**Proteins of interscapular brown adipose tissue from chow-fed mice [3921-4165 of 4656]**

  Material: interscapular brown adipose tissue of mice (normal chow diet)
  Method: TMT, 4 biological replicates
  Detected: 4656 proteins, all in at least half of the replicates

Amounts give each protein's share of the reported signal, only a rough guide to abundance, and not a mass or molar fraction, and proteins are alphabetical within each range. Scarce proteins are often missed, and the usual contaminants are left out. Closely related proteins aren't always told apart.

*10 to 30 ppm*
Gene	Accession
Aamp	J3QN89
Acsl3	Q9CZW4
Actr1b	Q8R5C5
Adam15	O88839
Adap1	E9PY16
Adck5	Q80V03
Ado	Q6PDY2
Afap1l1	Q8BZI0
Ago4	Q8CJF8
Akap8	Q9DBR0
Aldh18a1	Q9Z110
Amacr	O09174
Anp32b	Q9EST5
Antkmt	Q501J2
Ap1g2	O88512
Ap4e1	Q80V94
Apc	Q61315
Apoa2	P09813
Apoc2	Q05020
Arhgap12	Q8C0D4
Arid1b	E9Q4N6
Arih2	Q9Z1K6
Atp5pf	P97450
Bltp2	Q5SYL3
Bod1l	E9Q6J5
Btbd1	P58544
Ca13	Q9D6N1
Calcoco1	Q8CGU1
Cand2	Q6ZQ73
Cd209b	Q8CJ91
Cdc34	Q8CFI2
Cdc42ep4	Q9JM96
Chd2	E9PZM4
Cnot2	Q8C5L3
Commd7	Q8BG94
Cotl1	Q9CQI6
Cpeb3	Q7TN99
Cpsf3	Q9QXK7
Csf1r	P09581
Ctbp2	P56546
Ctsa	P16675
Cwc22	Q8C5N3
Cwc27	Q3TKY6
Cyba	Q61462
Cyp4b1	Q64462
Dazap1	Q9JII5
Dbn1	Q9QXS6
Dcakd	Q8BHC4
Dcp1a	Q91YD3
Dcun1d2	Q8BZJ7
Dcun1d3	Q8K0V2
Ddo	Q922Z0
Ddx39b	Q9Z1N5
Ddx50	Q99MJ9
Ddx54	Q8K4L0
Dhfr	P00375
Dipk1a	Q9D6I7
Dlc1	E9PXD2
Dnajb11	Q99KV1
Dock2	Q8C3J5
Dok1	P97465
Dtx3l	Q3UIR3
Dus2	Q9D7B1
Eef1e1	Q9D1M4
Emc10	Q3TAS6
Eno2	P17183
Epha2	Q03145
Erbin	Q80TH2
Evi5l	H3BJ67
Exosc10	P56960
Fas	P25446
Fcho2	Q3UQN2
Fes	P16879
Filip1	Q9CS72
Fkbp11	Q9D1M7
Fn3k	Q9ER35
Fnbp4	Q6ZQ03
Fnta	Q61239
Focad	A2AKG8
Fyb1	O35601
Galnt7	Q80VA0
Gatb	Q99JT1
Get4	Q9D1H7
Glmn	Q8BZM1
Gnaz	O70443
Golph3	Q9CRA5
Gtf3c4	Q8BMQ2
H1-1	P43275
Hdac1	O09106
Hdac7	Q8C2B3
Hexim1	Q8R409
Hnrnpa0	Q9CX86
Homer1	Q9Z2Y3
Ifit3	Q64345
Igf2bp2	Q5SF07
Ints1	Q6P4S8
Ints6	Q6PCM2
Iqgap2	Q3UQ44
Irf3	P70671
Irgq	Q8VIM9
Irs1	P35569
Itgb5	O70309
Itpkb	B2RXC2
Jmjd7	P0C872
Kif21a	Q9QXL2
Kifc3	O35231
Kit	P05532
Lbp	Q61805
Lbr	Q3U9G9
Lima1	Q9ERG0
Lrrfip2	Q91WK0
Map2k7	Q8CE90
Map4k4	P97820
Mbd2	Q9Z2E1
Mcm8	Q9CWV1
Mcpt4	Q3UN88
Mettl16	Q9CQG2
Micu2	Q8CD10
Mob3c	Q8BJG4
Mogat1	Q91ZV4
Mov10	P23249
Mpi	Q924M7
Mrpl18	Q9CQL5
Mrrf	Q9D6S7
Mrto4	Q9D0I8
Mtif3	Q9CZD5
Mtmr1	Q9Z2C4
Mtr	A6H5Y3
Myg1	Q9JK81
Myot	Q9JIF9
Naaa	Q9D7V9
Ndufa1	O35683
Nfkbia	Q9Z1E3
Nhlrc3	Q8CCH2
Nhsl2	B1AXH1
Nop9	Q8BMC4
Nqo2	Q9JI75
Nt5c1a	A3KFX0
Nt5dc1	Q8C5P5
Ntrk2	P15209
Nup58	Q8R332
Pacsin3	Q99JB8
Pals2	Q9JLB0
Papln	Q9EPX2
Pbrm1	Q8BSQ9
Pcnp	Q6P8I4
Pcolce	Q61398
Pcsk6	E9Q4D0
Pcyt1a	P49586
Pdlim2	Q8R1G6
Pdss2	Q33DR3
Pdzd2	E9Q1M1
Pfdn6	Q03958
Plcd3	Q8K2J0
Plekho1	Q9JIY0
Plxna2	P70207
Pold1	P52431
Polr2e	Q80UW8
Pom121	Q8K3Z9
Prpf31	Q8CCF0
Prune1	Q8BIW1
Psmb7	P70195
Pten	O08586
Ptpn6	P29351
Rab13	Q9DD03
Rab24	P35290
Ranbp3	Q9CT10
Rapgef1	Q3UGX8
Rasgrf2	P70392
Rcc1	Q8VE37
Rcc1l	Q9CYF5
Rcn3	Q8BH97
Rela	Q04207
Ripk2	P58801
Rnf114	Q9ET26
Rnmt	Q9D0L8
Rpl7l1	Q9D8M4
Rtf1	A2AQ19
Safb2	Q80YR5
Samd4b	G5E8A7
Sash1	P59808
Sbk2	P0C5K1
Scaf11	E9PZM7
Scamp3	O35609
Scara5	Q8K299
Scarb1	Q61009
Sdcbp	O08992
Sdf4	Q61112
Seh1l	Q8R2U0
Septin6	Q9R1T4
Serpinb9	O08797
Sh3gl1	Q62419
Sike1	Q9CPR7
Smarcal1	Q8BJL0
Smc2	Q8CG48
Smg1	Q8BKX6
Smtn	Q921U8
Sp110	Q8BVK9
Spcs3	Q9D365
Spice1	Q8C804
Srp9	P49962
Stmn1	P54227
Sugp1	Q8CH02
Sun1	Q9D666
Taok2	Q6ZQ29
Tbc1d10b	Q8BHL3
Tbc1d17	Q8BYH7
Tbc1d2b	Q3U0J8
Tbcel	Q8C5W3
Tbl1x	Q9QXE7
Tes	Q3ULB1
Tex264	E9Q137
Tgfbr3	O88393
Thoc5	Q8BKT7
Timm17a	Q9Z0V8
Tk2	Q9R088
Tmed1	Q3V009
Tmem259	Q8CIV2
Tmem9b	Q9JJR8
Tpsb2	P21845
Trappc2l	Q9JME7
Trappc4	Q9ES56
Trim16	Q99PP9
Trim21	Q62191
Trmt1l	A2RSY6
Trmt2a	Q8BNV1
Tsc1	Q9EP53
Tstd3	Q9D0B5
Ubxn6	Q99PL6
Ulk1	O70405
Unc45a	Q99KD5
Unc45b	Q8CGY6
Usp20	Q8C6M1
Usp3	Q91W36
Usp46	P62069
Vps26b	Q8C0E2
Wdr24	Q8CFJ9
Xab2	Q9DCD2
Yap1	P46938
Ybx3	Q9JKB3
Zcchc8	Q9CYA6
Zfyve21	Q8VCM3
Zhx3	Q8C0Q2
Zmynd11	Q8R5C8
Znrf2	Q71FD5